Title: Vitis vinifera VIT_08s0007g02580 – UBC core domain-containing protein

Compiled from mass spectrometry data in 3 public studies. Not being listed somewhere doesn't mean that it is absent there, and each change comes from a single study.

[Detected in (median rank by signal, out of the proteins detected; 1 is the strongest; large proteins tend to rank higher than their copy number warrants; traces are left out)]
* leaf petiole (Vitis vinifera with Grapevine red blotch virus) | no. 200 of 4000 (1 study)
* leaf petiole | no. 210 of 3900 (1 study)
* berry skin (Vitis vinifera with Vitis berlandieri with Vitis riparia) | no. 240 of 1000 (1 study)
* berry skin (Vitis vinifera with Vitis labrusca) | no. 270 of 820 (1 study)
* berry skin | no. 340 of 1000 (1 study)
* young leaf (Vitis vinifera with Grapevine red blotch virus) | no. 800 of 2400 (1 study)
* young leaf | no. 810 of 2400 (1 study)
* leaf (Vitis vinifera with Grapevine red blotch virus) | no. 1000 of 3000 (1 study)
* berry mesocarp | no. 760 of 1400 (1 study)
* leaf | no. 1100 of 2900 (1 study)

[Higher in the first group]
* berry mesocarp of Niagara Rosada grapevine; post-veraison vs pre-veraison: 1.7x (n=3)
* berry mesocarp of Niagara Rosada grapevine; post-veraison vs veraison: 1.5x (n=3)